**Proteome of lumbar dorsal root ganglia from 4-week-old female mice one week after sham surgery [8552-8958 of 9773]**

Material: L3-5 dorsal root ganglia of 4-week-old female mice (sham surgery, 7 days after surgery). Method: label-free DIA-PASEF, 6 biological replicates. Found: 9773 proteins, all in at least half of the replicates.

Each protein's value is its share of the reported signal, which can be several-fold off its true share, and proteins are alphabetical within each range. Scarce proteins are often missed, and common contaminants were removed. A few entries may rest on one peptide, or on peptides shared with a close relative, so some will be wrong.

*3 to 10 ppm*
• Aass – Alpha-aminoadipic semialdehyde synthase, mitochondrial [Q99K67]
• Abcc10 – ATP-binding cassette sub-family C member 10 [Q8R4P9]
• Abraxas1 – BRCA1-A complex subunit Abraxas 1 [Q8BPZ8]
• Acot5 – Acyl-coenzyme A thioesterase 5 [Q6Q2Z6]
• Actg1 – Actin, cytoplasmic 2 [P63260]
• Actr6 – Actin-related protein 6 [Q9D864]
• Acvr1b – Activin receptor type-1B [Q61271]
• Acvrl1 – Activin receptor type-1-like [Q61288]
• Adamtsl1 – ADAMTS-like protein 1 [Q8BLI0]
• Adat3 – Probable inactive tRNA-specific adenosine deaminase-like protein 3 [Q6PAT0]
• Adgrg2 – Adhesion G-protein coupled receptor G2 [Q8CJ12]
• Adhfe1 – Hydroxyacid-oxoacid transhydrogenase, mitochondrial [Q8R0N6]
• Adrbk2
• Amd1/Amd2 – S-adenosylmethionine decarboxylase proenzyme 1 [P0DMN7]
• Amer1 – APC membrane recruitment protein 1 [Q7TS75]
• Ankrd13b – Ankyrin repeat domain-containing protein 13B [Q5F259]
• Apbb3 – Amyloid-beta A4 precursor protein-binding family B member 3 [Q8R1C9]
• Aplf – Aprataxin and PNK-like factor [Q9D842]
• Arap3 – Arf-GAP with Rho-GAP domain, ANK repeat and PH domain-containing protein 3 [Q8R5G7]
• Arhgef37 – Rho guanine nucleotide exchange factor 37 [A1IGU4]
• Arl13b – ADP-ribosylation factor-like protein 13B [Q640N2]
• Armc9 – LisH domain-containing protein ARMC9 [Q9D2I5]
• Asap3 – Arf-GAP with SH3 domain, ANK repeat and PH domain-containing protein 3 [Q5U464]
• Atad2 – ATPase family AAA domain-containing protein 2 [Q8CDM1]
• Atg4a – Cysteine protease ATG4A [Q8C9S8]
• Atraid – All-trans retinoic acid-induced differentiation factor [Q6PGD0]
• Auts2 – Autism susceptibility gene 2 protein homolog [A0A087WPF7]
• B3galt1 – Beta-1,3-galactosyltransferase 1 [O54904]
• B3galt4 – Beta-1,3-galactosyltransferase 4 [Q9Z0F0]
• B3galt5 – Beta-1,3-galactosyltransferase 5 [Q9JI67]
• B4galt5 – Beta-1,4-galactosyltransferase 5 [Q9JMK0]
• Bap1 – Ubiquitin carboxyl-terminal hydrolase BAP1 [Q99PU7]
• Bicc1 – Protein bicaudal C homolog 1 [Q99MQ1]
• Btbd1 – BTB/POZ domain-containing protein 1 [P58544]
• Btbd9 – BTB/POZ domain-containing protein 9 [Q8C726]
• Bud23 – 18S rRNA (guanine-N(7))-methyltransferase [Q9CY21]
• Ca11 – Carbonic anhydrase-related protein 11 [O70354]
• Caap1 – Caspase activity and apoptosis inhibitor 1 [Q8VDY9]
• Calcb – Calcitonin gene-related peptide 2 [Q99MP3]
• Casq1 – Calsequestrin-1 [O09165]
• Cbln1/Cbln2 – Cerebellin-1 [Q9R171]
• Ccdc8 – Coiled-coil domain-containing protein 8 homolog [D3YZV8]
• Ccr1 – C-C chemokine receptor type 1 [P51675]
• Cd177 – CD177 antigen [Q8R2S8]
• Cd180 – CD180 antigen [Q62192]
• Cd1d1 – Antigen-presenting glycoprotein CD1d1 [P11609]
• Cd302 – CD302 antigen [Q9DCG2]
• Cdan1 – Codanin-1 [Q8CC12]
• Cdh10 – Cadherin-10 [P70408]
• Cdk10 – Cyclin-dependent kinase 10 [Q3UMM4]
• Cdk2 – Cyclin-dependent kinase 2 [P97377]
• Cdkl2 – Cyclin-dependent kinase-like 2 [Q9QUK0]
• Celsr1 – Cadherin EGF LAG seven-pass G-type receptor 1 [O35161]
• Cenpc – Centromere protein C [P49452]
• Cfap300 – Cilia- and flagella-associated protein 300 [Q8CC70]
• Chad – Chondroadherin [O55226]
• Chd1l – Chromodomain-helicase-DNA-binding protein 1-like [Q9CXF7]
• Chpf – Chondroitin sulfate synthase 2 [Q6IQX7]
• Cldn12 – Claudin-12 [Q9ET43]
• Clec2d – C-type lectin domain family 2 member D [Q91V08]
• Clk1/Clk4 – Dual specificity protein kinase CLK1 [P22518]
• Clmp – CXADR-like membrane protein [Q8R373]
• Cmc1 – COX assembly mitochondrial protein homolog [Q9CPZ8]
• Cnmd – Leukocyte cell-derived chemotaxin 1 [Q9Z1F6]
• Cntrob – Centrobin [Q8CB62]
• Coq10b – Coenzyme Q-binding protein COQ10 homolog B, mitochondrial [Q3THF9]
• Creg2 – Protein CREG2 [Q8BGC9]
• Crtc2 – CREB-regulated transcription coactivator 2 [Q3U182]
• Crybb3 – Beta-crystallin B3 [Q9JJU9]
• Crygs – Gamma-crystallin S [O35486]
• Csprs/Sp100 – Component of Sp100-rs [Q99388]
• Cxcr4 – C-X-C chemokine receptor type 4 [P70658]
• Cyp2f2 – Cytochrome P450 2F2 [P33267]
• Cyp4f3 – Cytochrome P450 4F3 [Q99N16]
• Dck – Deoxycytidine kinase [P43346]
• Ddr2 – Discoidin domain-containing receptor 2 [Q62371]
• Def8 – Differentially expressed in FDCP 8 [Q99J78]
• Depdc7 – DEP domain-containing protein 7 [Q91WS7]
• Dgcr2 – Integral membrane protein DGCR2/IDD [P98154]
• Dipk1a – Divergent protein kinase domain 1A [Q9D6I7]
• Dnase1l1 – Deoxyribonuclease-1-like 1 [Q9D7J6]
• Dnmbp – Dynamin-binding protein [Q6TXD4]
• Dph3 – Diphthamide biosynthesis protein 3 [Q8K0W9]
• Dram2 – DNA damage-regulated autophagy modulator protein 2 [Q9CR48]
• Dtx4 – E3 ubiquitin-protein ligase DTX4 [Q6PDK8]
• Dus2 – tRNA-dihydrouridine(20) synthase [NAD(P)+]-like [Q9D7B1]
• Dusp12 – Dual specificity protein phosphatase 12 [Q9D0T2]
• Dusp28 – Dual specificity phosphatase 28 [Q8BTR5]
• Dxo – Decapping and exoribonuclease protein [O70348]
• E2f4 – Transcription factor E2F4 [Q8R0K9]
• Ecscr – Endothelial cell-specific chemotaxis regulator [Q3TZW0]
• Efcab7 – EF-hand calcium-binding domain-containing protein 7 [Q8VDY4]
• Egfl7 – Epidermal growth factor-like protein 7 [Q9QXT5]
• Eif4ebp2 – Eukaryotic translation initiation factor 4E-binding protein 2 [P70445]
• Enpp3 – Ectonucleotide pyrophosphatase/phosphodiesterase family member 3 [Q6DYE8]
• Enpp6 – Glycerophosphocholine cholinephosphodiesterase ENPP6 [Q8BGN3]
• Eola1 – Protein EOLA1 [Q9D1F3]
• Ep300 – Histone acetyltransferase p300 [B2RWS6]
• Epc2 – Enhancer of polycomb homolog 2 [Q8C0I4]
• Ercc5 – DNA excision repair protein ERCC-5 [P35689]
• Erg – Transcriptional regulator ERG [P81270]
• Esrra – Steroid hormone receptor ERR1 [O08580]
• Fam110b – Protein FAM110B [Q8C739]
• Fam89a – Protein FAM89A [Q14BJ1]
• Fastk – Fas-activated serine/threonine kinase [Q9JIX9]
• Fbh1 – F-box DNA helicase 1 [Q8K2I9]
• Fbxl17 – F-box/LRR-repeat protein 17 [Q9QZN1]
• Fbxl19 – F-box/LRR-repeat protein 19 [Q6PB97]
• Fbxo27 – F-box only protein 27 [Q6DIA9]
• Fhod3 – FH1/FH2 domain-containing protein 3 [Q76LL6]
• Fmn1 – Formin-1 [Q05860]
• Foxc1 – Forkhead box protein C1 [Q61572]
• Foxj2 – Forkhead box protein J2 [Q9ES18]
• Foxn3 – Forkhead box protein N3 [Q499D0]
• Fv4 – Retrovirus-related Env polyprotein from Fv-4 locus [P11370]
• Fyb1 – FYN-binding protein 1 [O35601]
• Gabpb2 – GA-binding protein subunit beta-2 [P81069]
• Galnt11 – Polypeptide N-acetylgalactosaminyltransferase 11 [Q921L8]
• Galnt18 – Polypeptide N-acetylgalactosaminyltransferase 18 [Q8K1B9]
• Gatad1 – GATA zinc finger domain-containing protein 1 [Q920S3]
• Gemin8 – Gem-associated protein 8 [Q8BHE1]
• Ggnbp2 – Gametogenetin-binding protein 2 [Q5SV77]
• Gjb2 – Gap junction beta-2 protein [Q00977]
• Gjc1 – Gap junction gamma-1 protein [P28229]
• Glb1l – Beta-galactosidase-1-like protein [Q8VC60]
• Glrb – Glycine receptor subunit beta [P48168]
• Glyctk – Glycerate kinase [Q8QZY2]
• Gm10881
• Gmeb2 – Glucocorticoid modulatory element-binding protein 2 [P58929]
• Gnb3 – Guanine nucleotide-binding protein G(I)/G(S)/G(T) subunit beta-3 [Q61011]
• Gng7 – Guanine nucleotide-binding protein G(I)/G(S)/G(O) subunit gamma-7 [Q61016]
• GOLGA7B – Golgin subfamily A member 7B [Q9D428]
• Gpr137b – Integral membrane protein GPR137B [Q8BNQ3]
• Gpr149 – Probable G-protein coupled receptor 149 [Q3UVY1]
• Gria1/Gria3/Gria4 – Glutamate receptor 1 [P23818]
• Gria3 – Glutamate receptor 3 [Q9Z2W9]
• Grik3 – Glutamate receptor ionotropic, kainate 3 [B1AS29]
• Gtf3c6 – General transcription factor 3C polypeptide 6 [Q9D8P7]
• Gtpbp6 – Putative GTP-binding protein 6 [Q3U6U5]
• Gxylt1 – Glucoside xylosyltransferase 1 [Q3UHH8]
• Haus8 – HAUS augmin-like complex subunit 8 [Q99L00]
• Heph – Hephaestin [Q9Z0Z4]
• Homez – Homeobox and leucine zipper protein Homez [Q80W88]
• Hpgds – Hematopoietic prostaglandin D synthase [Q9JHF7]
• Hyal2 – Hyaluronidase-2 [O35632]
• Ica1l – Islet cell autoantigen 1-like protein [Q3TY65]
• Ice1 – Little elongation complex subunit 1 [E9Q286]
• Ift52 – Intraflagellar transport protein 52 homolog [Q62559]
• Igf2 – Insulin-like growth factor 2 [P09535]
• Ighv3-6 – Ig heavy chain V region 3-6 [P18531]
• Il6 – Interleukin-6 [P08505]
• Inpp4b – Type II inositol 3,4-bisphosphate 4-phosphatase [Q6P1Y8]
• Iqce – IQ domain-containing protein E [Q6PCQ0]
• Irag1 – Inositol 1,4,5-triphosphate receptor associated 1 [Q9WUX5]
• Irs1 – Insulin receptor substrate 1 [P35569]
• Isg20 – Interferon-stimulated gene 20 kDa protein [Q9JL16]
• Jag1 – Protein jagged-1 [Q9QXX0]
• Kcna4 – Potassium voltage-gated channel subfamily A member 4 [Q61423]
• Kcnd3 – A-type voltage-gated potassium channel KCND3 [Q9Z0V1]
• Kcnh2 – Voltage-gated inwardly rectifying potassium channel KCNH2 [O35219]
• Kcnip2 – A-type potassium channel modulatory protein KCNIP2 [Q9JJ69]
• Kctd1/Kctd21 – BTB/POZ domain-containing protein KCTD1 [Q5M956]
• Kctd13 – BTB/POZ domain-containing adapter for CUL3-mediated RhoA degradation protein 1 [Q8BGV7]
• Kctd15 – BTB/POZ domain-containing protein KCTD15 [Q8K0E1]
• Kdm1b – Lysine-specific histone demethylase 1B [Q8CIG3]
• Kdm4b – Lysine-specific demethylase 4B [Q91VY5]
• Kdm6a – Lysine-specific demethylase 6A [O70546]
• Khdc4 – KH homology domain-containing protein 4 [Q3TCX3]
• Kiaa1549 – UPF0606 protein KIAA1549 [Q68FD9]
• Kics2 – KICSTOR subunit 2 [Q6P1I3]
• Kifc1 – Kinesin-like protein KIFC1 [Q9QWT9]
• Klhdc8b – Kelch domain-containing protein 8B [Q9D2D9]
• Klhl12 – Kelch-like protein 12 [Q8BZM0]
• Klhl17 – Kelch-like protein 17 [Q6TDP3]
• Krt19 – Keratin, type I cytoskeletal 19 [P19001]
• Kti12 – Protein KTI12 homolog [Q9D1R2]
• Ky – Kyphoscoliosis peptidase [Q8C8H8]
• Large2 – Xylosyl- and glucuronyltransferase LARGE2 [Q5XPT3]
• Lats2 – Serine/threonine-protein kinase LATS2 [Q7TSJ6]
• Ldlrap1 – Low density lipoprotein receptor adapter protein 1 [Q8C142]
• Lig1 – DNA ligase 1 [P37913]
• Lin37 – Protein lin-37 homolog [Q9D8N6]
• Lingo1 – Leucine-rich repeat and immunoglobulin-like domain-containing nogo receptor-interacting protein 1 [Q9D1T0]
• Lpin2 – Phosphatidate phosphatase LPIN2 [Q99PI5]
• Lrrc4/Lrrc4b/Lrrc4c – Leucine-rich repeat-containing protein 4 [Q99PH1]
• Lrrcc1 – Leucine-rich repeat and coiled-coil domain-containing protein 1 [Q69ZB0]
• Lsm11 – U7 snRNA-associated Sm-like protein LSm11 [Q8BUV6]
• Lzts3 – Leucine zipper putative tumor suppressor 3 [A2AHG0]
• Mab21l4 – Protein mab-21-like 4 [Q8CEZ4]
• Mafg – Transcription factor MafG [O54790]
• Map3k1 – Mitogen-activated protein kinase kinase kinase 1 [P53349]
• Mapkapk3 – MAP kinase-activated protein kinase 3 [Q3UMW7]
• Matk – Megakaryocyte-associated tyrosine-protein kinase [P41242]
• Mboat1 – Membrane-bound glycerophospholipid O-acyltransferase 1 [Q8BH98]
• Med21 – Mediator of RNA polymerase II transcription subunit 21 [Q9CQ39]
• Med25 – Mediator of RNA polymerase II transcription subunit 25 [Q8VCB2]
• Med8 – Mediator of RNA polymerase II transcription subunit 8 [Q9D7W5]
• Mfap3l – Microfibrillar-associated protein 3-like [Q9D3X9]
• Mfsd6 – Major facilitator superfamily domain-containing protein 6 [Q8CBH5]
• Mkrn1 – E3 ubiquitin-protein ligase makorin-1 [Q9QXP6]
• Mmadhc – Cobalamin trafficking protein CblD [Q99LS1]
• Mmp25 – Matrix metalloproteinase-25 [Q3U435]
• Mmp9 – Matrix metalloproteinase-9 [P41245]
• Mphosph6 – M-phase phosphoprotein 6 [Q9D1Q1]
• Mthfd2l – Bifunctional methylenetetrahydrofolate dehydrogenase/cyclohydrolase 2, mitochondrial [D3YZG8]
• Mtmr14 – Phosphatidylinositol-3,5-bisphosphate 3-phosphatase MTMR14 [Q8VEL2]
• Mzt2 – Mitotic-spindle organizing protein 2 [Q9CQ25]
• Nadsyn1 – Glutamine-dependent NAD(+) synthetase [Q711T7]
• Nap1l3 – Nucleosome assembly protein 1-like 3 [Q794H2]
• Natd1 – Protein NATD1 [Q9DBW3]
• Ncf2 – Neutrophil cytosol factor 2 [O70145]
• Necab3 – N-terminal EF-hand calcium-binding protein 3 [Q9D6J4]
• Nfatc2ip – NFATC2-interacting protein [O09130]
• Nfe2l1 – Endoplasmic reticulum membrane sensor NFE2L1 [Q61985]
• Nhej1 – Non-homologous end-joining factor 1 [Q3KNJ2]
• Nin – Ninein [Q61043]
• Nlgn4l – Neuroligin 4-like [B0F2B4]
• Nmnat3 – Nicotinamide/nicotinic acid mononucleotide adenylyltransferase 3 [Q99JR6]
• Noct – Nocturnin [O35710]
• Nom1 – Nucleolar MIF4G domain-containing protein 1 [Q3UFM5]
• Nos1 – Nitric oxide synthase 1 [Q9Z0J4]
• Nos1ap – Carboxyl-terminal PDZ ligand of neuronal nitric oxide synthase protein [Q9D3A8]
• Nova1 – RNA-binding protein Nova-1 [Q9JKN6]
• Nova2 – RNA-binding protein Nova-2 [A0A1W2P872]
• Npr1/Npr2 – Atrial natriuretic peptide receptor 1 [P18293]
• Nsa2 – Ribosome biogenesis protein NSA2 homolog [Q9CR47]
• Nsd1 – Histone-lysine N-methyltransferase, H3 lysine-36 specific [O88491]
• Nsmce3 – Non-structural maintenance of chromosomes element 3 homolog [Q9CPR8]
• Nsrp1 – Nuclear speckle splicing regulatory protein 1 [Q5NCR9]
• Nxt2 – NTF2-related export protein 2 [Q3UNA4]
• Nyap1 – Neuronal tyrosine-phosphorylated phosphoinositide-3-kinase adapter 1 [Q6PFX7]
• Olfm2 – Noelin-2 [Q8BM13]
• Olfml2b – Olfactomedin-like protein 2B [Q3V1G4]
• Oma1 – Metalloendopeptidase OMA1, mitochondrial [Q9D8H7]
• Omp – Olfactory marker protein [Q64288]
• Orc4 – Origin recognition complex subunit 4 [O88708]
• Osbp2 – Oxysterol-binding protein 2 [Q5QNQ6]
• Pagr1a – PAXIP1-associated glutamate-rich protein 1A [Q99L02]
• Pank1 – Pantothenate kinase 1 [Q8K4K6]
• Papss2 – Bifunctional 3'-phosphoadenosine 5'-phosphosulfate synthase 2 [O88428]
• Paqr7 – Membrane progestin receptor alpha [Q80ZE4]
• Pard6b – Partitioning defective 6 homolog beta [Q9JK83]
• Parp10 – Protein mono-ADP-ribosyltransferase PARP10 [Q8CIE4]
• Patz1 – POZ (BTB) and AT hook-containing zinc finger 1 [Q5NBY9]
• Pcdha10/Pcdha4/Pcdha7 – Protocadherin alpha-10 [Q91Y20]
• Pcdhb14/Pcdhb18/Pcdhb8 – Protocadherin beta-14 [Q6PB90]
• Pcgf2 – Polycomb group RING finger protein 2 [P23798]
• Peli1 – E3 ubiquitin-protein ligase pellino homolog 1 [Q8C669]
• Pex2 – Peroxisome biogenesis factor 2 [P55098]
• Pex7 – Peroxisomal targeting signal 2 receptor [P97865]
• Phf20 – PHD finger protein 20 [Q8BLG0]
• Phrf1 – PHD and RING finger domain-containing protein 1 [A6H619]
• Phtf1 – Protein PHTF1 [Q9QZ09]
• Phtf2 – Protein PHTF2 [Q8CB19]
• Phyhd1 – Phytanoyl-CoA dioxygenase domain-containing protein 1 [Q9DB26]
• Piezo1 – Piezo-type mechanosensitive ion channel component 1 [E2JF22]
• Pigh – Phosphatidylinositol N-acetylglucosaminyltransferase subunit H [Q5M9N4]
• Pign – GPI ethanolamine phosphate transferase 1 [Q9R1S3]
• Pigw – Glucosaminyl-phosphatidylinositol-acyltransferase PIGW [Q8C398]
• Pik3ip1 – Phosphoinositide-3-kinase-interacting protein 1 [Q7TMJ8]
• Pknox1/Pknox2 – Homeobox protein PKNOX1 [O70477]
• Plcxd2 – PI-PLC X domain-containing protein 2 [B2RXA1]
• Polr1e – DNA-directed RNA polymerase I subunit RPA49 [Q8K202]
• Polr2m – DNA-directed RNA polymerase II subunit GRINL1A [Q6P6I6]
• Ppm1m – Protein phosphatase 1M [Q8BU27]
• Pradc1 – Protease-associated domain-containing protein 1 [Q9D9N8]
• Prdm10 – PR domain zinc finger protein 10 [Q3UTQ7]
• Prdm11 – PR domain-containing protein 11 [A2AGX3]
• Prim2 – DNA primase large subunit [P33610]
• Prkch – Protein kinase C eta type [P23298]
• Prl8a9 – Prolactin-8A9 [Q9CQ58]
• Prpf18 – Pre-mRNA-splicing factor 18 [Q8BM39]
• Ptpn14 – Tyrosine-protein phosphatase non-receptor type 14 [Q62130]
• Rad1 – Cell cycle checkpoint protein RAD1 [Q9QWZ1]
• Rad9a – Cell cycle checkpoint control protein RAD9A [Q9Z0F6]
• Rapgef3 – Rap guanine nucleotide exchange factor 3 [Q8VCC8]
• Rbl1 – Retinoblastoma-like protein 1 [Q64701]
• Rbm11 – Splicing regulator RBM11 [Q80YT9]
• Rbpms – RNA-binding protein with multiple splicing [Q9WVB0]
• Rest – RE1-silencing transcription factor [Q8VIG1]
• Retsat – All-trans-retinol 13,14-reductase [Q64FW2]
• Rflna – Refilin-A [Q7TS73]
• Rgl3 – Ral guanine nucleotide dissociation stimulator-like 3 [Q3UYI5]
• Rgmb – Repulsive guidance molecule B [Q7TQ33]
• Rgs12 – Regulator of G-protein signaling 12 [Q8CGE9]
• Ric1 – Guanine nucleotide exchange factor subunit RIC1 [Q69ZJ7]
• Rimbp2 – RIMS-binding protein 2 [Q80U40]
• Rin2 – Ras and Rab interactor 2 [Q9D684]
• Rnf115 – E3 ubiquitin-protein ligase RNF115 [Q9D0C1]
• Rnf135 – E3 ubiquitin-protein ligase RNF135 [Q9CWS1]
• Rnf139 – E3 ubiquitin-protein ligase RNF139 [Q7TMV1]
• Rnf149 – E3 ubiquitin-protein ligase RNF149 [Q3U2C5]
• Rnf187 – E3 ubiquitin-protein ligase RNF187 [Q8BFX1]
• Rnf34 – E3 ubiquitin-protein ligase RNF34 [Q99KR6]
• rp9 – Retinitis pigmentosa 9 protein homolog [P97762]
• Rpusd3 – Mitochondrial mRNA pseudouridine synthase Rpusd3 [Q14AI6]
• Rrp36 – Ribosomal RNA processing protein 36 homolog [Q3UFY0]
• Rsl24d1 – Probable ribosome biogenesis protein RLP24 [Q99L28]
• Rsrp1 – Arginine/serine-rich protein 1 [Q3UC65]
• Rtn4rl1 – Reticulon-4 receptor-like 1 [Q8K0S5]
• Rubcn – Run domain Beclin-1-interacting and cysteine-rich domain-containing protein [Q80U62]
• Rundc3b – RUN domain-containing protein 3B [Q6PDC0]
• Rwdd2b – RWD domain-containing protein 2B [Q99M03]
• Rxrg – Retinoic acid receptor RXR-gamma [P28705]
• S100a8 – Protein S100-A8 [P27005]
• Samd1 – Sterile alpha motif domain-containing protein 1 [D3YXK1]
• Samd10 – Sterile alpha motif domain-containing protein 10 [Q7TST3]
• Sclt1 – Sodium channel and clathrin linker 1 [G5E861]
• Sel1l3 – Protein sel-1 homolog 3 [Q80TS8]
• Senp2 – Sentrin-specific protease 2 [Q91ZX6]
• Sesn1 – Sestrin-1 [P58006]
• Sgsm2 – Small G protein signaling modulator 2 [Q80U12]
• Sh2d3c – SH2 domain-containing protein 3C [Q9QZS8]
• Sh3bp5 – SH3 domain-binding protein 5 [Q9Z131]
• Shf – SH2 domain-containing adapter protein F [Q8CG80]
• Shh – Sonic hedgehog protein [Q62226]
• Sirt4 – NAD-dependent protein lipoamidase sirtuin-4, mitochondrial [Q8R216]
• Sirt6 – NAD-dependent protein deacylase sirtuin-6 [P59941]
• Slc12a5/Slc12a6 – Solute carrier family 12 member 5 [Q91V14]
• Slc17a7 – Vesicular glutamate transporter 1 [Q3TXX4]
• Slc25a21 – Mitochondrial 2-oxodicarboxylate carrier [Q8BZ09]
• Slc26a2 – Sulfate transporter [Q62273]
• Slc35f2 – Solute carrier family 35 member F2 [Q7TML3]
• Slc37a2 – Glucose-6-phosphate exchanger SLC37A2 [Q9WU81]
• Slc45a3 – Solute carrier family 45 member 3 [Q8K0H7]
• Slc4a7 – Sodium bicarbonate cotransporter 3 [Q8BTY2]
• Slc7a11 – Cystine/glutamate transporter [Q9WTR6]
• Slc7a8 – Large neutral amino acids transporter small subunit 2 [Q9QXW9]
• Slc8a1 – Sodium/calcium exchanger 1 [P70414]
• Slitrk3 – SLIT and NTRK-like protein 3 [Q810B9]
• Smurf1/Smurf2 – E3 ubiquitin-protein ligase SMURF1 [Q9CUN6]
• Sp110 – Sp110 nuclear body protein [Q8BVK9]
• Sp2 – Transcription factor Sp2 [Q9D2H6]
• Spata6 – Spermatogenesis-associated protein 6 [Q3U6K5]
• Sphk1 – Sphingosine kinase 1 [Q8CI15]
• Sppl2a – Signal peptide peptidase-like 2A [Q9JJF9]
• Spry2 – Protein sprouty homolog 2 [Q9QXV8]
• Spsb2 – SPRY domain-containing SOCS box protein 2 [O88838]
• Stk31 – Serine/threonine-protein kinase 31 [Q99MW1]
• Strip2 – Striatin-interacting proteins 2 [Q8C9H6]
• Stx3 – Syntaxin-3 [Q64704]
• Supt20h – Transcription factor SPT20 homolog [Q7TT00]
• Susd6 – Sushi domain-containing protein 6 [Q8BGE4]
• Svop – Synaptic vesicle 2-related protein [Q8BFT9]
• Syde1 – Rho GTPase-activating protein SYDE1 [Q9DBZ9]
• Syn3 – Synapsin-3 [Q8JZP2]
• Taf9/Taf9b – Transcription initiation factor TFIID subunit 9 [Q8VI33]
• Tafazzin – Tafazzin [Q91WF0]
• Tasp1 – Threonine aspartase 1 [Q8R1G1]
• Tbc1d12 – TBC1 domain family member 12 [Q6A039]
• Tbc1d30 – TBC1 domain family member 30 [Q69ZT9]
• Tcf12 – Transcription factor 12 [Q61286]
• Tctn1 – Tectonic-1 [Q8BZ64]
• Tfdp1 – Transcription factor Dp-1 [Q08639]
• Tgfb3 – Transforming growth factor beta-3 proprotein [P17125]
• Tjap1 – Tight junction-associated protein 1 [Q9DCD5]
• Tlk2 – Serine/threonine-protein kinase tousled-like 2 [O55047]
• Tma16 – Translation machinery-associated protein 16 [Q9CR02]
• Tmem164 – Transmembrane protein 164 [Q6PHN7]
• Tmem179 – Transmembrane protein 179 [Q8BHH9]
• Tmem242 – Transmembrane protein 242 [Q8VCR3]
• Tmem40 – Transmembrane protein 40 [Q4FJU9]
• Tmem72 – Transmembrane protein 72 [Q8C3K5]
• Tmem94 – Transmembrane protein 94 [Q7TSH8]
• Tnr – Tenascin-R [Q8BYI9]
• Tp53inp2 – Tumor protein p53-inducible nuclear protein 2 [Q8CFU8]
• Tram2 – Translocating chain-associated membrane protein 2 [Q924Z5]
• Trim14 – Tripartite motif-containing protein 14 [Q8BVW3]
• Trit1 – tRNA dimethylallyltransferase [Q80UN9]
• Trpm1 – Transient receptor potential cation channel subfamily M member 1 [Q2TV84]
• Trub2 – Pseudouridylate synthase TRUB2, mitochondrial [Q91WG3]
• Tshz2 – Teashirt homolog 2 [Q68FE9]
• Ttc12 – Tetratricopeptide repeat protein 12 [Q8BW49]
• Ttc30a2
• Ttc30b
• Ttpal – Alpha-tocopherol transfer protein-like [Q9D3D0]
• Tusc1 – Tumor suppressor candidate gene 1 protein homolog [Q673H1]
• Txnl4b – Thioredoxin-like protein 4B [Q8BUH1]
• Ubxn2a – UBX domain-containing protein 2A [Q99KJ0]
• Uqcc4 – Ubiquinol-cytochrome c reductase complex assembly factor 4 [Q6RUT7]
• Usp3 – Ubiquitin carboxyl-terminal hydrolase 3 [Q91W36]
• Usp45 – Ubiquitin carboxyl-terminal hydrolase 45 [Q8K387]
• Utp3 – Something about silencing protein 10 [Q9JI13]
• Vangl2 – Vang-like protein 2 [Q91ZD4]
• Vasn – Vasorin [Q9CZT5]
• Vstm4 – V-set and transmembrane domain-containing protein 4 [T1NXB5]
• Wdcp – WD repeat and coiled-coil-containing protein [Q6NV72]
• Wdr55 – WD repeat-containing protein 55 [Q9CX97]
• Wdr89 – WD repeat-containing protein 89 [Q9D0R9]
• Wnt7b – Protein Wnt-7b [P28047]
• Wrap53 – Telomerase Cajal body protein 1 [Q8VC51]
• Xpc – DNA repair protein complementing XP-C cells homolog [P51612]
• Xylb – Xylulose kinase [Q3TNA1]
• Yjefn3 – YjeF N-terminal domain-containing protein 3 [F6W8I0]
• Yod1 – Ubiquitin thioesterase OTU1 [Q8CB27]
• Ypel3 – Protein yippee-like 3 [P61237]
• Zap70 – Tyrosine-protein kinase ZAP-70 [P43404]
• Zdhhc12 – Palmitoyltransferase ZDHHC12 [Q8VC90]
• Zfand3 – AN1-type zinc finger protein 3 [Q497H0]
• Zfp41 – Zinc finger protein 41 [Q02526]
• Zmiz2 – Zinc finger MIZ domain-containing protein 2 [Q8CIE2]
• Znf131 – Zinc finger protein 131 [Q8K3J5]
• Znf280c – Zinc finger protein 280C [Q6P3Y5]
• Znf513 – Zinc finger protein 513 [Q6PD29]
• Znf865 – Zinc finger protein 865 [Q3U3I9]
• Znhit3 – Zinc finger HIT domain-containing protein 3 [Q9CQK1]
• Znrf1 – E3 ubiquitin-protein ligase ZNRF1 [Q91V17]